ITGA6 – Integrin subunit alpha 6, Felis catus [A0A2I2UVP7]

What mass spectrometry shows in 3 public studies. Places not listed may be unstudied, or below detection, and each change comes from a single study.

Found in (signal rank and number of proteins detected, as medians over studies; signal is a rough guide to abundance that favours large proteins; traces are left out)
  connective tissue: #750 of 1800 (1 study)
  renal medulla: #940 of 2400 (1 study)
  renal cortex: #1500 of 2600 (1 study)
  oocytes: #1900 of 3200 (1 study)